SAOUHSC_00094 Uncharacterized protein SAOUHSC_00094, Staphylococcus aureus

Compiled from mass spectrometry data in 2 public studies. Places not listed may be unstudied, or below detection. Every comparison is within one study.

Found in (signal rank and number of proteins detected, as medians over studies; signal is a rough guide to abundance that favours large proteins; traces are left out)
• cultured cells: #1100 of 1600 (1 study)

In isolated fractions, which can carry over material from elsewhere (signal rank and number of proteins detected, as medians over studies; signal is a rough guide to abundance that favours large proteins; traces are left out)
• cultured cells, cell surface: #180 of 750 (1 study)

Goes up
• culture supernatant of Staphylococcus aureus NCTC 8325 cells | sorafenib (1.5 µM) vs DMSO | 2.9× (n=4)